**Gallus gallus LSP1P1 – Lymphocyte-specific protein 1 pseudo 1**

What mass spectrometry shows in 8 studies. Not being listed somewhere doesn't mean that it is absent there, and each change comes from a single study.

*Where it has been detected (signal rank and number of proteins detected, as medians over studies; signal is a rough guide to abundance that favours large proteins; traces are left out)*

• embryonic fibroblasts  no. 200 of 2300 (1 study)
• bursa of Fabricius (Gallus gallus with Reticuloendotheliosis virus)  no. 550 of 5600 (1 study)
• DT40 cells  no. 720 of 4100 (1 study)
• liver  no. 920 of 5300 (1 study)
• brain  no. 1600 of 6300 (1 study)
• chondrogenic micromass culture  no. 2100 of 5900 (1 study)
• midbrain  no. 2500 of 5800 (1 study)

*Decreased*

• day 15 vs day 1 of chondrogenic culture, in chondrogenic micromass cultures from chicken embryonic limb bud chondroprogenitor cells: 4.2-fold (n=3)
• day 6 vs day 1 of chondrogenic culture, in chondrogenic micromass cultures from chicken embryonic limb bud chondroprogenitor cells: 7-fold (n=3)

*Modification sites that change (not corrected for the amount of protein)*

• S200 phosphorylation (Q5F3Y0): 4 h incubation at 37.8 °C vs diapause, in chicken embryos (blastoderm): 1.4-fold lower (n=3)
• S275 phosphorylation (Q5F3Y0): diapause (cold storage at 16 °C for about a week) vs fresh, in chicken embryos (blastoderm): 1.5-fold higher (n=3)
• S275 phosphorylation (Q5F3Y0): 4 h incubation at 37.8 °C vs diapause, in chicken embryos (blastoderm): 2.3-fold lower (n=3)